## Proteome of fully heavy SILAC-labelled human induced pluripotent stem cells (rows 1–385 of 2697)

Human induced pluripotent stem cells were grown in medium carrying heavy isotope-labelled amino acids until their proteins were fully labelled, then digested and analysed by data-dependent acquisition mass spectrometry with Proteome Discoverer. The sample was part of a benchmark comparing acquisition modes and software for SILAC quantification. The fully heavy state here is a labelling control rather than a biological treatment.

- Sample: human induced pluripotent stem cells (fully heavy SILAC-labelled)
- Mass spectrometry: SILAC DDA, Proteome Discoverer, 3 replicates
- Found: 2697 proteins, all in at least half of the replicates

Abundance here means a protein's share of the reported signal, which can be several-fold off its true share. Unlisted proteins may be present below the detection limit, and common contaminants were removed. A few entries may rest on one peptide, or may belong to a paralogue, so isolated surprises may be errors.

rank,symbol,description,amount (%)
1,HSP90AA1,Heat shock protein HSP 90-alpha,2.4
2,GAPDH,Glyceraldehyde-3-phosphate dehydrogenase,2.2
3,HSP90AB1,Heat shock protein HSP 90-beta,2
4,H2BC21,Histone H2B type 2-E,1.8
5,HSPD1,"60 kDa heat shock protein, mitochondrial",1.7
6,TUBB2A,Tubulin beta-2A chain,1.5
7,ENO1,Alpha-enolase,1.4
8,TUBA1C,Tubulin alpha-1C chain,1.4
9,H2AC18,Histone H2A type 2-A,1.2
10,PPIA,Peptidyl-prolyl cis-trans isomerase A,1.1
11,NPM1,Nucleophosmin,1.1
12,TKT,Transketolase,0.97
13,HNRNPA1,Heterogeneous nuclear ribonucleoprotein A1,0.96
14,PFN1,Profilin-1,0.92
15,EEF2,Elongation factor 2,0.89
16,H3C1,Histone H3.1,0.89
17,H1-2,Histone H1.2,0.84
18,PRDX1,Peroxiredoxin-1,0.79
19,HSPA5,Endoplasmic reticulum chaperone BiP,0.78
20,H2BC18,Histone H2B type 2-F,0.77
21,ALDOA,Fructose-bisphosphate aldolase A,0.73
22,HSPA9,"Stress-70 protein, mitochondrial",0.71
23,LDHB,L-lactate dehydrogenase B chain,0.7
24,HNRNPU,Heterogeneous nuclear ribonucleoprotein U,0.64
25,CNN2,Calponin-2,0.63
26,FLNA,Filamin-A,0.62
27,NCL,Nucleolin,0.61
28,PDIA3,Protein disulfide-isomerase A3,0.55
29,PKM,Pyruvate kinase PKM,0.55
30,H1-5,Histone H1.5,0.55
31,KRT8,"Keratin, type II cytoskeletal 8",0.54
32,RAN,GTP-binding nuclear protein Ran,0.54
33,HNRNPA2B1,Heterogeneous nuclear ribonucleoproteins A2/B1,0.5
34,MYH9,Myosin-9,0.5
35,HMGB1,High mobility group protein B1,0.49
36,HNRNPA3,Heterogeneous nuclear ribonucleoprotein A3,0.48
37,EIF4A1,Eukaryotic initiation factor 4A-I,0.48
38,VCL,Vinculin,0.46
39,HSP90B1,Endoplasmin,0.45
40,RPS8,Small ribosomal subunit protein eS8,0.43
41,TPI1,Triosephosphate isomerase,0.43
42,PGK1,Phosphoglycerate kinase 1,0.41
43,RPL7A,Large ribosomal subunit protein eL8,0.4
44,RPL3,Large ribosomal subunit protein uL3,0.39
45,CFL1,Cofilin-1,0.38
46,RPS3A,Small ribosomal subunit protein eS1,0.38
47,PDIA4,Protein disulfide-isomerase A4,0.37
48,XRCC6,X-ray repair cross-complementing protein 6,0.36
49,GSTP1,Glutathione S-transferase P,0.34
50,FASN,Fatty acid synthase,0.34
51,SERPINH1,Serpin H1,0.34
52,TRIM28,Transcription intermediary factor 1-beta,0.33
53,CCT8,T-complex protein 1 subunit theta,0.33
54,RPS3,Small ribosomal subunit protein uS3,0.32
55,FAM98B,Protein FAM98B,0.31
56,RACK1,Small ribosomal subunit protein RACK1,0.31
57,HNRNPC,Heterogeneous nuclear ribonucleoproteins C1/C2,0.31
58,FKBP4,Peptidyl-prolyl cis-trans isomerase FKBP4,0.31
59,RPLP2,Large ribosomal subunit protein P2,0.3
60,ATP5F1A,"ATP synthase F(1) complex subunit alpha, mitochondrial",0.3
61,RPL4,Large ribosomal subunit protein uL4,0.3
62,FABP5,Fatty acid-binding protein 5,0.29
63,VDAC2,Non-selective voltage-gated ion channel VDAC2,0.28
64,RPL26,Large ribosomal subunit protein uL24,0.28
65,MCM3,DNA replication licensing factor MCM3,0.28
66,RPS6,Small ribosomal subunit protein eS6,0.27
67,PABPC1,Polyadenylate-binding protein 1,0.26
68,RPLP0,Large ribosomal subunit protein uL10,0.26
69,RPL5,Large ribosomal subunit protein uL18,0.26
70,LMNB1,Lamin-B1,0.25
71,RPL27A,Large ribosomal subunit protein uL15,0.25
72,TPM1,Tropomyosin alpha-1 chain,0.25
73,VCP,Transitional endoplasmic reticulum ATPase,0.25
74,RPL6,Large ribosomal subunit protein eL6,0.24
75,HNRNPK,Heterogeneous nuclear ribonucleoprotein K,0.24
76,STIP1,Stress-induced-phosphoprotein 1,0.24
77,RPS17,Small ribosomal subunit protein eS17,0.24
78,PA2G4,Proliferation-associated protein 2G4,0.24
79,LRPPRC,"Leucine-rich PPR motif-containing protein, mitochondrial",0.24
80,RPS12,Small ribosomal subunit protein eS12,0.24
81,CALR,Calreticulin,0.24
82,CLIC1,Chloride intracellular channel protein 1,0.24
83,RPL32,Large ribosomal subunit protein eL32,0.24
84,CCT4,T-complex protein 1 subunit delta,0.23
85,CCT6A,T-complex protein 1 subunit zeta,0.23
86,ANXA2,Annexin A2,0.23
87,TCP1,T-complex protein 1 subunit alpha,0.23
88,RPL23,Large ribosomal subunit protein uL14,0.23
89,SET,Protein SET,0.23
90,VDAC1,Non-selective voltage-gated ion channel VDAC1,0.23
91,CLTC,Clathrin heavy chain 1,0.23
92,IGF2BP1,Insulin-like growth factor 2 mRNA-binding protein 1,0.23
93,PEBP1,Phosphatidylethanolamine-binding protein 1,0.23
94,RPL13,Large ribosomal subunit protein eL13,0.22
95,RPL29,Large ribosomal subunit protein eL29,0.22
96,LDHA,L-lactate dehydrogenase A chain,0.22
97,RPL10,Large ribosomal subunit protein uL16,0.22
98,SRP14,Signal recognition particle 14 kDa protein,0.22
99,EZR,Ezrin,0.22
100,RPS23,Small ribosomal subunit protein uS12,0.21
101,RPL13A,Large ribosomal subunit protein uL13,0.21
102,PHGDH,D-3-phosphoglycerate dehydrogenase,0.21
103,CCT2,T-complex protein 1 subunit beta,0.21
104,RPL7,Large ribosomal subunit protein uL30,0.21
105,RPL8,Large ribosomal subunit protein uL2,0.21
106,HSPA4,Heat shock 70 kDa protein 4,0.2
107,IDH1,Isocitrate dehydrogenase [NADP] cytoplasmic,0.2
108,MDH2,"Malate dehydrogenase, mitochondrial",0.2
109,EIF5A,Eukaryotic translation initiation factor 5A-1,0.2
110,CCT7,T-complex protein 1 subunit eta,0.2
111,PARP1,Poly [ADP-ribose] polymerase 1,0.2
112,RPS2,Small ribosomal subunit protein uS5,0.19
113,P4HB,Protein disulfide-isomerase,0.19
114,RPL19,Large ribosomal subunit protein eL19,0.19
115,GPI,Glucose-6-phosphate isomerase,0.19
116,RPL30,Large ribosomal subunit protein eL30,0.19
117,GDI2,Rab GDP dissociation inhibitor beta,0.19
118,RPS5,Small ribosomal subunit protein uS7,0.19
119,RPL37A,Large ribosomal subunit protein eL43,0.19
120,RPL17,Large ribosomal subunit protein uL22,0.19
121,KRT18,"Keratin, type I cytoskeletal 18",0.19
122,STMN1,Stathmin,0.18
123,RPL11,Large ribosomal subunit protein uL5,0.18
124,ACLY,ATP-citrate synthase,0.18
125,FLNB,Filamin-B,0.18
126,RPL22,Large ribosomal subunit protein eL22,0.18
127,DDX21,Nucleolar RNA helicase 2,0.18
128,ILF3,Interleukin enhancer-binding factor 3,0.18
129,RPL23A,Large ribosomal subunit protein uL23,0.18
130,HNRNPD,Heterogeneous nuclear ribonucleoprotein D0,0.17
131,TUBB6,Tubulin beta-6 chain,0.17
132,HNRNPM,Heterogeneous nuclear ribonucleoprotein M,0.17
133,HNRNPL,Heterogeneous nuclear ribonucleoprotein L,0.17
134,UGP2,UTP--glucose-1-phosphate uridylyltransferase,0.17
135,TUBB3,Tubulin beta-3 chain,0.17
136,XRCC5,X-ray repair cross-complementing protein 5,0.17
137,NASP,Nuclear autoantigenic sperm protein,0.17
138,CACYBP,Calcyclin-binding protein,0.17
139,AHCY,Adenosylhomocysteinase,0.16
140,MATR3,Matrin-3,0.16
141,CCT5,T-complex protein 1 subunit epsilon,0.16
142,MDH1,"Malate dehydrogenase, cytoplasmic",0.16
143,CALD1,Caldesmon,0.16
144,RPS14,Small ribosomal subunit protein uS11,0.16
145,RPL12,Large ribosomal subunit protein uL11,0.16
146,UCHL1,Ubiquitin carboxyl-terminal hydrolase isozyme L1,0.15
147,ATIC,Bifunctional purine biosynthesis protein ATIC,0.15
148,MYH10,Myosin-10,0.15
149,POTEI,POTE ankyrin domain family member I,0.15
150,RPS4X,"Small ribosomal subunit protein eS4, X isoform",0.15
151,PAICS,Bifunctional phosphoribosylaminoimidazole carboxylase/phosphoribosylaminoimidazole succinocarboxamide synthetase,0.15
152,NAP1L1,Nucleosome assembly protein 1-like 1,0.15
153,PPIB,Peptidyl-prolyl cis-trans isomerase B,0.15
154,PTGES3,Prostaglandin E synthase 3,0.15
155,HSPA1B,Heat shock 70 kDa protein 1B,0.15
156,RPS7,Small ribosomal subunit protein eS7,0.15
157,RPL10A,Large ribosomal subunit protein uL1,0.15
158,RPL34,Large ribosomal subunit protein eL34,0.15
159,RPS11,Small ribosomal subunit protein uS17,0.14
160,IMPDH2,Inosine-5'-monophosphate dehydrogenase 2,0.14
161,RPL27,Large ribosomal subunit protein eL27,0.14
162,DDX5,Probable ATP-dependent RNA helicase DDX5,0.14
163,RPL28,Large ribosomal subunit protein eL28,0.14
164,RCC2,Protein RCC2,0.13
165,CAP1,Adenylyl cyclase-associated protein 1,0.13
166,RPS18,Small ribosomal subunit protein uS13,0.13
167,DHX9,ATP-dependent RNA helicase A,0.13
168,RPL24,Large ribosomal subunit protein eL24,0.13
169,DPYSL3,Dihydropyrimidinase-related protein 3,0.13
170,L1TD1,LINE-1 type transposase domain-containing protein 1,0.13
171,WDR1,WD repeat-containing protein 1,0.13
172,RPS19,Small ribosomal subunit protein eS19,0.13
173,RPL21,Large ribosomal subunit protein eL21,0.13
174,RPS27A,Ubiquitin-ribosomal protein eS31 fusion protein,0.13
175,SERBP1,SERPINE1 mRNA-binding protein 1,0.13
176,HSPH1,Heat shock protein 105 kDa,0.12
177,PCBP1,Poly(rC)-binding protein 1,0.12
178,DPYSL2,Dihydropyrimidinase-related protein 2,0.12
179,RPL18A,Large ribosomal subunit protein eL20,0.12
180,RPS16,Small ribosomal subunit protein uS9,0.12
181,TOP2A,DNA topoisomerase 2-alpha,0.12
182,YWHAQ,14-3-3 protein theta,0.12
183,RPSA,Small ribosomal subunit protein uS2,0.12
184,RPN1,Dolichyl-diphosphooligosaccharide--protein glycosyltransferase subunit 1,0.12
185,TMSB10,Thymosin beta-10,0.12
186,IQGAP1,Ras GTPase-activating-like protein IQGAP1,0.12
187,FUS,RNA-binding protein FUS,0.12
188,PRKDC,DNA-dependent protein kinase catalytic subunit,0.12
189,ACTN4,Alpha-actinin-4,0.12
190,PTBP1,Polypyrimidine tract-binding protein 1,0.11
191,RPS15,Small ribosomal subunit protein uS19,0.11
192,RPL18,Large ribosomal subunit protein eL18,0.11
193,HNRNPH1,Heterogeneous nuclear ribonucleoprotein H,0.11
194,EPRS1,Bifunctional glutamate/proline--tRNA ligase,0.11
195,NONO,Non-POU domain-containing octamer-binding protein,0.11
196,LIN28A,Protein lin-28 homolog A,0.11
197,PGD,"6-phosphogluconate dehydrogenase, decarboxylating",0.11
198,KPNA2,Importin subunit alpha-1,0.11
199,MIPEP,Mitochondrial intermediate peptidase,0.11
200,HMGB3,High mobility group protein B3,0.11
201,SFPQ,"Splicing factor, proline- and glutamine-rich",0.11
202,SUMO3,Small ubiquitin-related modifier 3,0.11
203,H2AC4,Histone H2A type 1-B/E,0.11
204,ST13,Hsc70-interacting protein,0.11
205,BTF3,Transcription factor BTF3,0.11
206,ATP1A1,Sodium/potassium-transporting ATPase subunit alpha-1,0.11
207,TLN1,Talin-1,0.11
208,AARS1,"Alanine--tRNA ligase, cytoplasmic",0.11
209,GULP1,PTB domain-containing engulfment adapter protein 1,0.11
210,HNRNPDL,Heterogeneous nuclear ribonucleoprotein D-like,0.11
211,HNRNPF,Heterogeneous nuclear ribonucleoprotein F,0.11
212,SLC25A6,ADP/ATP translocase 3,0.1
213,CHCHD3,MICOS complex subunit MIC19,0.1
214,YWHAB,14-3-3 protein beta/alpha,0.1
215,SPTBN1,"Spectrin beta chain, non-erythrocytic 1",0.1
216,HMGCS1,"Hydroxymethylglutaryl-CoA synthase, cytoplasmic",0.1
217,RPS13,Small ribosomal subunit protein uS15,0.1
218,SYNCRIP,Heterogeneous nuclear ribonucleoprotein Q,0.1
219,PCBP2,Poly(rC)-binding protein 2,0.1
220,FSCN1,Fascin,0.1
221,PRMT1,Protein arginine N-methyltransferase 1,0.1
222,CCT3,T-complex protein 1 subunit gamma,0.1
223,RPLP1,Large ribosomal subunit protein P1,0.1
224,TXN,Thioredoxin,0.1
225,GART,Trifunctional purine biosynthetic protein adenosine-3,0.099
226,CNDP2,Cytosolic non-specific dipeptidase,0.098
227,MTHFD1,"C-1-tetrahydrofolate synthase, cytoplasmic",0.096
228,RPL15,Large ribosomal subunit protein eL15,0.095
229,SSB,Lupus La protein,0.094
230,CTTN,Src substrate cortactin,0.092
231,ADH5,Alcohol dehydrogenase class-3,0.091
232,KHSRP,Far upstream element-binding protein 2,0.091
233,RPL31,Large ribosomal subunit protein eL31,0.09
234,RPL35,Large ribosomal subunit protein uL29,0.09
235,DBN1,Drebrin,0.09
236,YWHAG,14-3-3 protein gamma,0.09
237,TUFM,"Elongation factor Tu, mitochondrial",0.087
238,EIF2S3,Eukaryotic translation initiation factor 2 subunit 3,0.085
239,MT2A,Metallothionein-2,0.085
240,CANX,Calnexin,0.084
241,TMSB4X,Thymosin beta-4,0.084
242,SLC3A2,Amino acid transporter heavy chain SLC3A2,0.083
243,ALDOC,Fructose-bisphosphate aldolase C,0.082
244,PSAT1,Phosphoserine aminotransferase,0.081
245,SNRPD2,Small nuclear ribonucleoprotein Sm D2,0.08
246,TPT1,Translationally-controlled tumor protein,0.08
247,FKBP3,Peptidyl-prolyl cis-trans isomerase FKBP3,0.079
248,H2AZ1,Histone H2A.Z,0.079
249,SPTAN1,"Spectrin alpha chain, non-erythrocytic 1",0.079
250,TALDO1,Transaldolase,0.078
251,PGAM1,Phosphoglycerate mutase 1,0.078
252,CLIC4,Chloride intracellular channel protein 4,0.078
253,EIF3L,Eukaryotic translation initiation factor 3 subunit L,0.077
254,DDX39B,Spliceosome RNA helicase DDX39B,0.076
255,RPS24,Small ribosomal subunit protein eS24,0.076
256,RBMX,"RNA-binding motif protein, X chromosome",0.076
257,ACAT2,"Acetyl-CoA acetyltransferase, cytosolic",0.076
258,EIF4G1,Eukaryotic translation initiation factor 4 gamma 1,0.075
259,UBA1,Ubiquitin-like modifier-activating enzyme 1,0.075
260,ANP32A,Acidic leucine-rich nuclear phosphoprotein 32 family member A,0.075
261,APEX1,DNA repair nuclease/redox regulator APEX1,0.074
262,HYOU1,Hypoxia up-regulated protein 1,0.074
263,YARS1,"Tyrosine--tRNA ligase, cytoplasmic",0.073
264,MAP4,Microtubule-associated protein 4,0.073
265,TAGLN2,Transgelin-2,0.073
266,TAGLN,Transgelin,0.073
267,DEK,Protein DEK,0.073
268,DDX17,Probable ATP-dependent RNA helicase DDX17,0.072
269,EIF4B,Eukaryotic translation initiation factor 4B,0.072
270,SUPT16H,FACT complex subunit SPT16,0.072
271,YWHAH,14-3-3 protein eta,0.072
272,SND1,Staphylococcal nuclease domain-containing protein 1,0.072
273,RPS27,Small ribosomal subunit protein eS27,0.071
274,EEF1B2,Elongation factor 1-beta,0.07
275,EIF3A,Eukaryotic translation initiation factor 3 subunit A,0.07
276,RPL36,Large ribosomal subunit protein eL36,0.069
277,CSE1L,Exportin-2,0.069
278,EIF4A3,Eukaryotic initiation factor 4A-III,0.069
279,MCM6,DNA replication licensing factor MCM6,0.069
280,MYL6,Myosin light polypeptide 6,0.068
281,IPO5,Importin-5,0.067
282,CNN3,Calponin-3,0.067
283,RANBP2,E3 SUMO-protein ligase RanBP2,0.066
284,HDLBP,Vigilin,0.066
285,ATP5F1B,"ATP synthase F(1) complex subunit beta, mitochondrial",0.066
286,RAB7A,Ras-related protein Rab-7a,0.066
287,RPL9,Large ribosomal subunit protein uL6,0.066
288,RPL36A,Large ribosomal subunit protein eL42,0.065
289,RPS9,Small ribosomal subunit protein uS4,0.065
290,RPS15A,Small ribosomal subunit protein uS8,0.065
291,CTNNA1,Catenin alpha-1,0.065
292,PPP2R1A,Serine/threonine-protein phosphatase 2A 65 kDa regulatory subunit A alpha isoform,0.064
293,NACA,Nascent polypeptide-associated complex subunit alpha,0.064
294,ITGB1,Integrin beta-1,0.064
295,DSP,Desmoplakin,0.064
296,ANXA5,Annexin A5,0.064
297,HADHA,"Trifunctional enzyme subunit alpha, mitochondrial",0.064
298,SLC25A5,ADP/ATP translocase 2,0.063
299,RPS20,Small ribosomal subunit protein uS10,0.063
300,ATP2A2,Sarcoplasmic/endoplasmic reticulum calcium ATPase 2,0.063
301,RPS25,Small ribosomal subunit protein eS25,0.063
302,KARS1,Lysine--tRNA ligase,0.063
303,FUBP1,Far upstream element-binding protein 1,0.063
304,PDCD6IP,Programmed cell death 6-interacting protein,0.062
305,RPS21,Small ribosomal subunit protein eS21,0.062
306,VDAC3,Non-selective voltage-gated ion channel VDAC3,0.062
307,SEPTIN7,Septin-7,0.062
308,NOLC1,Nucleolar and coiled-body phosphoprotein 1,0.061
309,MKI67,Proliferation marker protein Ki-67,0.061
310,PSMC2,26S proteasome regulatory subunit 7,0.06
311,VIM,Vimentin,0.06
312,PSMA6,Proteasome subunit alpha type-6,0.06
313,CRABP2,Cellular retinoic acid-binding protein 2,0.06
314,SEPTIN2,Septin-2,0.06
315,MCM4,DNA replication licensing factor MCM4,0.059
316,CYCS,Cytochrome c,0.059
317,TARS1,"Threonine--tRNA ligase 1, cytoplasmic",0.059
318,KPNB1,Importin subunit beta-1,0.059
319,MAP1B,Microtubule-associated protein 1B,0.059
320,PSIP1,PC4 and SFRS1-interacting protein,0.059
321,BSG,Basigin,0.059
322,AKR1B1,Aldo-keto reductase family 1 member B1,0.058
323,ILF2,Interleukin enhancer-binding factor 2,0.058
324,SEPTIN9,Septin-9,0.058
325,YBX1,Y-box-binding protein 1,0.058
326,BASP1,Brain acid soluble protein 1,0.058
327,CBX3,Chromobox protein homolog 3,0.058
328,PDLIM1,PDZ and LIM domain protein 1,0.057
329,PSMA4,Proteasome subunit alpha type-4,0.057
330,RUVBL2,RuvB-like 2,0.056
331,NPEPPS,Puromycin-sensitive aminopeptidase,0.056
332,KHDRBS1,"KH domain-containing, RNA-binding, signal transduction-associated protein 1",0.056
333,RSL1D1,Ribosomal L1 domain-containing protein 1,0.056
334,RARS1,"Arginine--tRNA ligase, cytoplasmic",0.056
335,NUDC,Nuclear migration protein nudC,0.056
336,SNRPD3,Small nuclear ribonucleoprotein Sm D3,0.056
337,MSN,Moesin,0.055
338,PPA1,Inorganic pyrophosphatase,0.055
339,ACTN1,Alpha-actinin-1,0.055
340,UBE2N,Ubiquitin-conjugating enzyme E2 N,0.054
341,EIF3I,Eukaryotic translation initiation factor 3 subunit I,0.054
342,ERP29,Endoplasmic reticulum resident protein 29,0.054
343,TPR,Nucleoprotein TPR,0.054
344,RPL14,Large ribosomal subunit protein eL14,0.053
345,RRBP1,Ribosome-binding protein 1,0.053
346,HNRNPUL2,Heterogeneous nuclear ribonucleoprotein U-like protein 2,0.053
347,DYNC1H1,Cytoplasmic dynein 1 heavy chain 1,0.053
348,PSMC3,26S proteasome regulatory subunit 6A,0.053
349,PCNA,Proliferating cell nuclear antigen,0.052
350,KTN1,Kinectin,0.052
351,RANGAP1,Ran GTPase-activating protein 1,0.052
352,ELAVL1,ELAV-like protein 1,0.052
353,GLRX3,Glutaredoxin-3,0.052
354,NOP58,Nucleolar protein 58,0.051
355,CAPRIN1,Caprin-1,0.051
356,DNMT3B,DNA (cytosine-5)-methyltransferase 3B,0.051
357,EIF3C,Eukaryotic translation initiation factor 3 subunit C,0.051
358,PSMA7,Proteasome subunit alpha type-7,0.051
359,CRABP1,Cellular retinoic acid-binding protein 1,0.05
360,PDIA6,Protein disulfide-isomerase A6,0.05
361,ELOC,Elongin-C,0.05
362,ERH,Enhancer of rudimentary homolog,0.05
363,RAB11A,Ras-related protein Rab-11A,0.05
364,ACTR2,Actin-related protein 2,0.05
365,TOP1,DNA topoisomerase 1,0.049
366,SEPTIN11,Septin-11,0.049
367,EIF3B,Eukaryotic translation initiation factor 3 subunit B,0.049
368,TXNDC5,Thioredoxin domain-containing protein 5,0.049
369,AK4,"Adenylate kinase 4, mitochondrial",0.048
370,PRDX3,"Thioredoxin-dependent peroxide reductase, mitochondrial",0.048
371,LTA4H,Leukotriene A-4 hydrolase,0.048
372,PDAP1,28 kDa heat- and acid-stable phosphoprotein,0.047
373,HNRNPA0,Heterogeneous nuclear ribonucleoprotein A0,0.047
374,TPM3,Tropomyosin alpha-3 chain,0.047
375,COL15A1,Collagen alpha-1(XV) chain,0.046
376,TMPO,"Lamina-associated polypeptide 2, isoform alpha",0.046
377,STRAP,Serine-threonine kinase receptor-associated protein,0.046
378,HMGB2,High mobility group protein B2,0.046
379,MCM5,DNA replication licensing factor MCM5,0.046
380,PRKCSH,Glucosidase 2 subunit beta,0.046
381,SSRP1,FACT complex subunit SSRP1,0.046
382,PLIN3,Perilipin-3,0.046
383,DPPA4,Developmental pluripotency-associated protein 4,0.046
384,TCOF1,Treacle protein,0.046
385,FARSB,Phenylalanine--tRNA ligase beta subunit,0.046

The most abundant proteins are the usual workhorses of fast-growing cells: the HSP90 chaperones, the glycolytic enzymes GAPDH, enolase and aldolase, core histones, and ribosomal and hnRNP proteins. Nucleophosmin and nucleolin also rank high, in keeping with the large, active nucleoli of pluripotent cells.